calpain-2 (capn2a) in Danio rerio [Q5BLH5]

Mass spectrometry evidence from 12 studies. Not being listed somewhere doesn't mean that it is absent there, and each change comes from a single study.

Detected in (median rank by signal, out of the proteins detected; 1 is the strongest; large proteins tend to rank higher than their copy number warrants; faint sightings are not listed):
* PAC2 cells | rank 130 of 6400 (1 study)
* sperm | rank 450 of 4700 (1 study)
* larval trunk | rank 880 of 5700 (1 study)
* eye | rank 630 of 2700 (1 study)
* atrium | rank 890 of 5300 (1 study)
* ventricle | rank 1000 of 5000 (1 study)
* larva | rank 1100 of 6000 (1 study)
* heart | rank 500 of 1200 (1 study)
* testis | rank 580 of 1100 (1 study)
* liver | rank 1500 of 5200 (1 study)
* endothelial cells | rank 930 of 2000 (1 study)
* embryo | rank 860 of 1500 (1 study)

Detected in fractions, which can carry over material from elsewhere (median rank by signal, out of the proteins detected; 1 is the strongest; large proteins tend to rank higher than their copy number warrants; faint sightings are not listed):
* lens, cortex | rank 450 of 1600 (1 study)

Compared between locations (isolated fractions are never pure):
* lens nucleus vs lens cortex, in lens of adult wild-type AB zebrafish: 1.8-fold lower (n=3)